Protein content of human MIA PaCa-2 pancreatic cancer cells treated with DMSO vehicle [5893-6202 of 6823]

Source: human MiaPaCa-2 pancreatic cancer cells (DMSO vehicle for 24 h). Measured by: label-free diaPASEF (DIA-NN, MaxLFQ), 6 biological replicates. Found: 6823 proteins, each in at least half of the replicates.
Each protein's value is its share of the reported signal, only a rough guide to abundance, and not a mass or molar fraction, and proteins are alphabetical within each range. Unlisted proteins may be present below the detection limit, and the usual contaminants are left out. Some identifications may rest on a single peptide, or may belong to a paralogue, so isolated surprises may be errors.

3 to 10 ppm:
gene	protein id	protein
ABCB6	Q9NP58	ATP-binding cassette sub-family B member 6
ABLIM1	O14639	Actin-binding LIM protein 1
ACTMAP	Q5BKX5	Actin maturation protease
ADAM15	Q13444	Disintegrin and metalloproteinase domain-containing protein 15
ADAT3	Q96EY9	Probable inactive tRNA-specific adenosine deaminase-like protein 3
ADD2	P35612	Beta-adducin
ADD3	Q9UEY8	Gamma-adducin
AFTPH	Q6ULP2	Aftiphilin
AGGF1	Q8N302	Angiogenic factor with G patch and FHA domains 1
AGPAT4	Q9NRZ5	1-acyl-sn-glycerol-3-phosphate acyltransferase delta
AJUBA	Q96IF1	LIM domain-containing protein ajuba
AMACR	Q9UHK6	Alpha-methylacyl-CoA racemase
ANKRD16	Q6P6B7	Ankyrin repeat domain-containing protein 16
ANTXR1	Q9H6X2	Anthrax toxin receptor 1
AP4B1	Q9Y6B7	AP-4 complex subunit beta-1
AP4E1	Q9UPM8	AP-4 complex subunit epsilon-1
AP5M1	Q9H0R1	AP-5 complex subunit mu-1
APPL2	Q8NEU8	DCC-interacting protein 13-beta
ARHGEF17	Q96PE2	Rho guanine nucleotide exchange factor 17
ARL14EP	Q8N8R7	ARL14 effector protein
ASB9	Q96DX5	Ankyrin repeat and SOCS box protein 9
ASPM	Q8IZT6	Abnormal spindle-like microcephaly-associated protein
ATG2B	Q96BY7	Autophagy-related protein 2 homolog B
ATG4C	Q96DT6	Cysteine protease ATG4C
AURKB	Q96GD4	Aurora kinase B
B2M	P61769	Beta-2-microglobulin
B3GLCT	Q6Y288	Beta-1,3-glucosyltransferase
B4GALT4	O60513	Beta-1,4-galactosyltransferase 4
BACH1	O14867	Transcription regulator protein BACH1
BANP	Q8N9N5	Protein BANP
BBX	Q8WY36	HMG box transcription factor BBX
BCL7B	Q9BQE9	B-cell CLL/lymphoma 7 protein family member B
BCL9L	Q86UU0	B-cell CLL/lymphoma 9-like protein
BRAP	Q7Z569	BRCA1-associated protein
BRMS1	Q9HCU9	Breast cancer metastasis-suppressor 1
C19orf47	Q8N9M1	Uncharacterized protein C19orf47
C1GALT1C1	Q96EU7	C1GALT1-specific chaperone 1
C1orf174	Q8IYL3	UPF0688 protein C1orf174
C1orf52	Q8N6N3	UPF0690 protein C1orf52
C2CD3	Q4AC94	C2 domain-containing protein 3
CAMKMT	Q7Z624	Calmodulin-lysine N-methyltransferase
CASTOR2	A6NHX0	Cytosolic arginine sensor for mTORC1 subunit 2
CASZ1	Q86V15	Zinc finger protein castor homolog 1
CCDC174	Q6PII3	Coiled-coil domain-containing protein 174
CCNA2	P20248	Cyclin-A2
CCNB2	O95067	G2/mitotic-specific cyclin-B2
CDAN1	Q8IWY9	Codanin-1
CDC37L1	Q7L3B6	Hsp90 co-chaperone Cdc37-like 1
CDC42EP3	Q9UKI2	Cdc42 effector protein 3
CENPA	P49450	Histone H3-like centromeric protein A
CENPI	Q92674	Centromere protein I
CEP170B	Q9Y4F5	Centrosomal protein of 170 kDa protein B
CEP350	Q5VT06	Centrosome-associated protein 350
CEP44	Q9C0F1	Centrosomal protein of 44 kDa
CEP78	Q5JTW2	Centrosomal protein of 78 kDa
CHD6/CHD8	Q8TD26	Chromodomain-helicase-DNA-binding protein 6
CHST7	Q9NS84	Carbohydrate sulfotransferase 7
CHTF18	Q8WVB6	Chromosome transmission fidelity protein 18 homolog
CLCN6	P51797	H(+)/Cl(-) exchange transporter 6
CLDN11	O75508	Claudin-11
CLMN	Q96JQ2	Calmin
CLOCK	O15516	Circadian locomoter output cycles protein kaput
COL6A1	P12109	Collagen alpha-1(VI) chain
COQ2	Q96H96	4-hydroxybenzoate polyprenyltransferase, mitochondrial
CREBBP	Q92793	CREB-binding protein
CRYL1	Q9Y2S2	Lambda-crystallin homolog
CUEDC1	Q9NWM3	CUE domain-containing protein 1
CWF19L2	Q2TBE0	CWF19-like protein 2
CYP2U1	Q7Z449	Cytochrome P450 2U1
DCAF16	Q9NXF7	DDB1- and CUL4-associated factor 16
DCBLD2	Q96PD2	Discoidin, CUB and LCCL domain-containing protein 2
DENND5B	Q6ZUT9	DENN domain-containing protein 5B
DHRSX	Q8N5I4	Polyprenol dehydrogenase
DKK1	O94907	Dickkopf-related protein 1
DMXL1	Q9Y485	DmX-like protein 1
DNAJB14	Q8TBM8	DnaJ homolog subfamily B member 14
DNAJC15	Q9Y5T4	DnaJ homolog subfamily C member 15
DNAJC5	Q9H3Z4	DnaJ homolog subfamily C member 5
DOCK9	Q9BZ29	Dedicator of cytokinesis protein 9
DPF2	Q92785	Zinc finger protein ubi-d4
DTWD1	Q8N5C7	tRNA-uridine aminocarboxypropyltransferase 1
DVL3	Q92997	Segment polarity protein dishevelled homolog DVL-3
E2F3	O00716	Transcription factor E2F3
ECM1	Q16610	Extracellular matrix protein 1
EDEM1	Q92611	ER degradation-enhancing alpha-mannosidase-like protein 1
EDRF1	Q3B7T1	Erythroid differentiation-related factor 1
EFCAB14	O75071	EF-hand calcium-binding domain-containing protein 14
EIF2AK3	Q9NZJ5	Eukaryotic translation initiation factor 2-alpha kinase 3
ENTR1	Q96C92	Endosome-associated-trafficking regulator 1
EPC1	Q9H2F5	Enhancer of polycomb homolog 1
ERCC5	P28715	DNA excision repair protein ERCC-5
EVI5L	Q96CN4	EVI5-like protein
FAM117B	Q6P1L5	Protein FAM117B
FAM177A1	Q8N128	Protein FAM177A1
FAM234A	Q9H0X4	Protein FAM234A
FAM3A	P98173	Protein FAM3A
FAM76B	Q5HYJ3	Protein FAM76B
FAM83H	Q6ZRV2	Protein FAM83H
FANCI	Q9NVI1	Fanconi anemia group I protein
FASTKD3	Q14CZ7	FAST kinase domain-containing protein 3, mitochondrial
FBXO3	Q9UK99	F-box only protein 3
FBXO9	Q9UK97	F-box only protein 9
FDX2	Q6P4F2	Ferredoxin-2, mitochondrial
FER	P16591	Tyrosine-protein kinase Fer
FICD	Q9BVA6	Protein adenylyltransferase FICD
FNBP1L	Q5T0N5	Formin-binding protein 1-like
FOSL2	P15408	Fos-related antigen 2
FPGS	Q05932	Folylpolyglutamate synthase, mitochondrial
FSTL1	Q12841	Follistatin-related protein 1
FUT11	Q495W5	GDP-fucose protein O-fucosyltransferase 4
FZD6	O60353	Frizzled-6
FZD7	O75084	Frizzled-7
GATAD1	Q8WUU5	GATA zinc finger domain-containing protein 1
GDAP1	Q8TB36	Ganglioside-induced differentiation-associated protein 1
GGTLC3/GGT1	B5MD39	Glutathione hydrolase light chain 3
GINS1	Q14691	DNA replication complex GINS protein PSF1
GNB4	Q9HAV0	Guanine nucleotide-binding protein subunit beta-4
GPR180	Q86V85	Integral membrane protein GPR180
GPSM2	P81274	G-protein-signaling modulator 2
GRAMD1A	Q96CP6	Protein Aster-A
HAUS2	Q9NVX0	HAUS augmin-like complex subunit 2
HCFC2	Q9Y5Z7	Host cell factor 2
HDGFL3	Q9Y3E1	Hepatoma-derived growth factor-related protein 3
HELZ	P42694	Probable helicase with zinc finger domain
HLA-E	P13747	HLA class I histocompatibility antigen, alpha chain E
HMGXB4	Q9UGU5	HMG domain-containing protein 4
HSPBAP1	Q96EW2	HSPB1-associated protein 1
IFT122	Q9HBG6	Intraflagellar transport protein 122 homolog
IFT81	Q8WYA0	Intraflagellar transport protein 81 homolog
IGF1R	P08069	Insulin-like growth factor 1 receptor
IL17RA	Q96F46	Interleukin-17 receptor A
IL18	Q14116	Interleukin-18
INO80B	Q9C086	INO80 complex subunit B
INO80C	Q6PI98	INO80 complex subunit C
INO80E	Q8NBZ0	INO80 complex subunit E
INTS15	Q96N11	Integrator complex subunit 15
IQCB1	Q15051	IQ calmodulin-binding motif-containing protein 1
IQGAP2	Q13576	Ras GTPase-activating-like protein IQGAP2
KAT14	Q9H8E8	Cysteine-rich protein 2-binding protein
KCTD15	Q96SI1	BTB/POZ domain-containing protein KCTD15
KCTD5	Q9NXV2	BTB/POZ domain-containing protein KCTD5
KDM4B	O94953	Lysine-specific demethylase 4B
KDM5B	Q9UGL1	Lysine-specific demethylase 5B
KIAA1143	Q96AT1	Uncharacterized protein KIAA1143
KIAA1671	Q9BY89	Uncharacterized protein KIAA1671
KIF20A	O95235	Kinesin-like protein KIF20A
KPTN	Q9Y664	KICSTOR complex protein kaptin
LDLRAP1	Q5SW96	Low density lipoprotein receptor adapter protein 1
LEPROTL1	O95214	Leptin receptor overlapping transcript-like 1
LMTK2	Q8IWU2	Serine/threonine-protein kinase LMTK2
LPIN3	Q9BQK8	Phosphatidate phosphatase LPIN3
LRATD2	Q96KN1	Protein LRATD2
LRRC14	Q15048	Leucine-rich repeat-containing protein 14
MACO1	Q8N5G2	Macoilin
MADD	Q8WXG6	MAP kinase-activating death domain protein
MAF1	Q9H063	Repressor of RNA polymerase III transcription MAF1 homolog
MAGI1	Q96QZ7	Membrane-associated guanylate kinase, WW and PDZ domain-containing protein 1
MALSU1	Q96EH3	Mitochondrial assembly of ribosomal large subunit protein 1
MAN2B2	Q9Y2E5	Epididymis-specific alpha-mannosidase
MAP3K2	Q9Y2U5	Mitogen-activated protein kinase kinase kinase 2
MAPKAPK3	Q16644	MAP kinase-activated protein kinase 3
MARCHF6	O60337	E3 ubiquitin-protein ligase MARCHF6
MBOAT2	Q6ZWT7	Membrane-bound glycerophospholipid O-acyltransferase 2
MCRS1	Q96EZ8	Microspherule protein 1
MED8	Q96G25	Mediator of RNA polymerase II transcription subunit 8
MEF2A/MEF2C/MEF2D	Q02078	Myocyte-specific enhancer factor 2A
Mgu	P10746	Uroporphyrinogen-III synthase
MICA	Q29983	MHC class I polypeptide-related sequence A
MIDEAS	Q6PJG2	Mitotic deacetylase-associated SANT domain protein
MIER3/MIER2	Q7Z3K6	Mesoderm induction early response protein 3
MIGA1	Q8NAN2	Mitoguardin 1
MKNK1	Q9BUB5	MAP kinase-interacting serine/threonine-protein kinase 1
MMAA	Q8IVH4	Methylmalonic aciduria type A protein, mitochondrial
MMS22L	Q6ZRQ5	Protein MMS22-like
MON1A	Q86VX9	Vacuolar fusion protein MON1 homolog A
MTHFR	P42898	Methylenetetrahydrofolate reductase (NADPH)
MTNAP1	Q9BSJ5	Mitochondrial nucleoid-associated protein 1
MTRF1L	Q9UGC7	Peptide chain release factor 1-like, mitochondrial
MYO10	Q9HD67	Unconventional myosin-X
NAGPA	Q9UK23	N-acetylglucosamine-1-phosphodiester alpha-N-acetylglucosaminidase
NAT1	P18440	Arylamine N-acetyltransferase 1
NBEAL1	Q6ZS30	Neurobeachin-like protein 1
NCAPD3	P42695	Condensin-2 complex subunit D3
NEIL2	Q969S2	Endonuclease 8-like 2
NEU1	Q99519	Sialidase-1
NFX1	Q12986	Transcriptional repressor NF-X1
NKIRAS2	Q9NYR9	NF-kappa-B inhibitor-interacting Ras-like protein 2
NOMO2	Q5JPE7	BOS complex subunit NOMO2
NUF2	Q9BZD4	Kinetochore protein Nuf2
OSBPL2	Q9H1P3	Oxysterol-binding protein-related protein 2
OSBPL6	Q9BZF3	Oxysterol-binding protein-related protein 6
P3H4	Q92791	Endoplasmic reticulum protein SC65
PANK3	Q9H999	Pantothenate kinase 3
PANX1	Q96RD7	Pannexin-1
PBX2	P40425	Pre-B-cell leukemia transcription factor 2
PDLIM3	Q53GG5	PDZ and LIM domain protein 3
PFKFB3	Q16875	6-phosphofructo-2-kinase/fructose-2,6-bisphosphatase 3
PGPEP1	Q9NXJ5	Pyroglutamyl-peptidase 1
PIGA	P37287	Phosphatidylinositol N-acetylglucosaminyltransferase subunit A
PIKFYVE	Q9Y2I7	1-phosphatidylinositol 3-phosphate 5-kinase
PLAUR	Q03405	Urokinase plasminogen activator surface receptor
PLEKHO2	Q8TD55	Pleckstrin homology domain-containing family O member 2
PLK1	P53350	Serine/threonine-protein kinase PLK1
POLE2	P56282	DNA polymerase epsilon subunit 2
POLR1H	Q9P1U0	DNA-directed RNA polymerase I subunit RPA12
POT1	Q9NUX5	Protection of telomeres protein 1
PPP1R12C	Q9BZL4	Protein phosphatase 1 regulatory subunit 12C
PPP1R35	Q8TAP8	Protein phosphatase 1 regulatory subunit 35
PRKD3/CDKL3/PRKD2	O94806	Serine/threonine-protein kinase D3
PRMT9	Q6P2P2	Protein arginine N-methyltransferase 9
PSMB9	P28065	Proteasome subunit beta type-9
PTAR1	Q7Z6K3	Protein prenyltransferase alpha subunit repeat-containing protein 1
PTCD2	Q8WV60	Pentatricopeptide repeat-containing protein 2, mitochondrial
PTPRZ1	P23471	Receptor-type tyrosine-protein phosphatase zeta
PUS3	Q9BZE2	tRNA pseudouridine(38/39) synthase
PXK	Q7Z7A4	PX domain-containing protein kinase-like protein
R3HCC1	Q9Y3T6	R3H and coiled-coil domain-containing protein 1
RAB3B/RAB3C	P20337	Ras-related protein Rab-3B
RAB4B	P61018	Ras-related protein Rab-4B
RABEP2	Q9H5N1	Rab GTPase-binding effector protein 2
RAD17	O75943	Cell cycle checkpoint protein RAD17
RAD54B	Q9Y620	DNA repair and recombination protein RAD54B
RALGAPA1	Q6GYQ0	Ral GTPase-activating protein subunit alpha-1
RAPGEF2	Q9Y4G8	Rap guanine nucleotide exchange factor 2
RASSF5	Q8WWW0	Ras association domain-containing protein 5
RC3H1/RC3H2	Q5TC82	Roquin-1
RHBDD1	Q8TEB9	Rhomboid-related protein 4
RHOA	P61586	Transforming protein RhoA
RHPN2	Q8IUC4	Rhophilin-2
RMDN2	Q96LZ7	Regulator of microtubule dynamics protein 2
RNASET2	O00584	Ribonuclease T2
RNF138	Q8WVD3	E3 ubiquitin-protein ligase RNF138
RNF146	Q9NTX7	E3 ubiquitin-protein ligase RNF146
RNF31	Q96EP0	E3 ubiquitin-protein ligase RNF31
RUNX1	Q01196	Runt-related transcription factor 1
RYBP	Q8N488	RING1 and YY1-binding protein
SAP30	O75446	Histone deacetylase complex subunit SAP30
SBF1	O95248	Myotubularin-related protein 5
SCRN2	Q96FV2	Secernin-2
SCYL3	Q8IZE3	Protein-associating with the carboxyl-terminal domain of ezrin
SENP5	Q96HI0	Sentrin-specific protease 5
SEPSECS	Q9HD40	O-phosphoseryl-tRNA(Sec) selenium transferase
SERAC1	Q96JX3	Protein SERAC1
SETD2	Q9BYW2	Histone-lysine N-methyltransferase SETD2
SFT2D2	O95562	Vesicle transport protein SFT2B
SFXN2	Q96NB2	Sideroflexin-2
SH3BP5L	Q7L8J4	SH3 domain-binding protein 5-like
SINHCAF	Q9NP50	SIN3-HDAC complex-associated factor
SKA3	Q8IX90	Spindle and kinetochore-associated protein 3
SLBP	Q14493	Histone RNA hairpin-binding protein
SLC20A2	Q08357	Sodium-dependent phosphate transporter 2
SLC25A30	Q5SVS4	Kidney mitochondrial carrier protein 1
SLC25A32	Q9H2D1	Solute carrier family 25 member 32
SLC25A44	Q96H78	Solute carrier family 25 member 44
SLC39A11	Q8N1S5	Zinc transporter ZIP11
SLC9A1	P19634	Sodium/hydrogen exchanger 1
SMCR8	Q8TEV9	Guanine nucleotide exchange protein SMCR8
SMG5	Q9UPR3	Nonsense-mediated mRNA decay factor SMG5
SMYD2	Q9NRG4	N-lysine methyltransferase SMYD2
SNRNP48	Q6IEG0	U11/U12 small nuclear ribonucleoprotein 48 kDa protein
SNX13	Q9Y5W8	Sorting nexin-13
SOS1	Q07889	Son of sevenless homolog 1
SPATS2	Q86XZ4	Spermatogenesis-associated serine-rich protein 2
SRD5A3	Q9H8P0	Polyprenal reductase
SSX1	Q16384	Protein SSX1
STIM2	Q9P246	Stromal interaction molecule 2
STN1	Q9H668	CST complex subunit STN1
STYX	Q8WUJ0	Serine/threonine/tyrosine-interacting protein
SYNGR1	O43759	Synaptogyrin-1
TAF1B	Q53T94	TATA box-binding protein-associated factor RNA polymerase I subunit B
TBC1D20	Q96BZ9	TBC1 domain family member 20
TDP1	Q9NUW8	Tyrosyl-DNA phosphodiesterase 1
TDRD7	Q8NHU6	Tudor domain-containing protein 7
TECPR2	O15040	Tectonin beta-propeller repeat-containing protein 2
TFPT	P0C1Z6	TCF3 fusion partner
TLE3	Q04726	Transducin-like enhancer protein 3
TMEM101	Q96IK0	Transmembrane protein 101
TMEM164	Q5U3C3	Transmembrane protein 164
TMEM62	Q0P6H9	Transmembrane protein 62
TMUB2	Q71RG4	Transmembrane and ubiquitin-like domain-containing protein 2
TOPBP1	Q92547	DNA topoisomerase 2-binding protein 1
TPCN1	Q9ULQ1	Two pore channel protein 1
TPRN	Q4KMQ1	Taperin
TPST1	O60507	Protein-tyrosine sulfotransferase 1
TRAF1	Q13077	TNF receptor-associated factor 1
TRAPPC2/TRAPPC2B	P0DI81	Trafficking protein particle complex subunit 2
TSR2	Q969E8	Pre-rRNA-processing protein TSR2 homolog
TTC5	Q8N0Z6	Tetratricopeptide repeat protein 5
TTF2	Q9UNY4	Transcription termination factor 2
TYK2	P29597	Non-receptor tyrosine-protein kinase TYK2
UBASH3B	Q8TF42	Ubiquitin-associated and SH3 domain-containing protein B
UBE2F	Q969M7	NEDD8-conjugating enzyme UBE2F
UBE3B	Q7Z3V4	Ubiquitin-protein ligase E3B
UHRF1	Q96T88	E3 ubiquitin-protein ligase UHRF1
UPRT	Q96BW1	Uracil phosphoribosyltransferase homolog
VPS26C	O14972	Vacuolar protein sorting-associated protein 26C
WDR19	Q8NEZ3	WD repeat-containing protein 19
WDSUB1	Q8N9V3	WD repeat, SAM and U-box domain-containing protein 1
YJU2B	P13994	Probable splicing factor YJU2B
ZBTB21	Q9ULJ3	Zinc finger and BTB domain-containing protein 21
ZBTB38	Q8NAP3	Zinc finger and BTB domain-containing protein 38
ZCRB1	Q8TBF4	Zinc finger CCHC-type and RNA-binding motif-containing protein 1
ZDHHC13	Q8IUH4	Palmitoyltransferase ZDHHC13
ZFAND5	O76080	AN1-type zinc finger protein 5
ZFAND6	Q6FIF0	AN1-type zinc finger protein 6
ZMYM2	Q9UBW7	Zinc finger MYM-type protein 2
ZNF121	P58317	Zinc finger protein 121
ZNF512B	Q96KM6	Zinc finger protein 512B
ZNF644	Q9H582	Zinc finger protein 644
ZNG1B/ZNG1A	Q8IUF1	Zinc-regulated GTPase metalloprotein activator 1B